Title: Caenorhabditis elegans lys-6 – LYSozyme [Q20968]

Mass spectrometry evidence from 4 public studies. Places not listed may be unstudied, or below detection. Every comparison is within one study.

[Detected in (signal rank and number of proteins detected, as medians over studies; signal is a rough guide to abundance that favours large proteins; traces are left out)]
- whole animal — rank 2000 of 4300 (1 study)
- intestine — rank 1500 of 2100 (1 study)
- young adult — rank 3300 of 4900 (1 study)

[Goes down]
- ufd-3 mutant vs wild type [whole Caenorhabditis elegans worms]: 1.5-fold (n=3)

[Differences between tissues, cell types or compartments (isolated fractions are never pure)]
- gonad vs intestine, single-worm tissue [Caenorhabditis elegans]: quantified only in intestine, 1 worm (n=6)
- gonad vs intestine, tissue pooled from five worms [Caenorhabditis elegans]: quantified only in intestine, 5 worms (n=4)